Os05g0310800, Coatomer subunit delta-1, Oryza sativa [Q0DJA0]

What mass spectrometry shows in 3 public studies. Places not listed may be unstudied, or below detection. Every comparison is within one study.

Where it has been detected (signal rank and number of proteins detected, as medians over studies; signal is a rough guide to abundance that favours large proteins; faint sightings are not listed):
  shoot — #640 of 4300 (1 study)
  shoot (Oryza sativa with Rhizoctonia solani) — #730 of 4300 (1 study)
  leaf — #1900 of 7000 (2 studies, 1700 to 2200)
  seed — #2600 of 6000 (1 study)

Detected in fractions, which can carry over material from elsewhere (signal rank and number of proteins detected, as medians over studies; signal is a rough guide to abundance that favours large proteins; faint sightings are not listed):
  shoot, extracellular vesicles (Oryza sativa with Rhizoctonia solani) — #780 of 3300 (1 study)
  shoot, extracellular vesicles — #960 of 3900 (1 study)

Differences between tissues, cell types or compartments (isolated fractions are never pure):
  seed vs leaf [Oryza sativa]: 1.7-fold lower (n=3)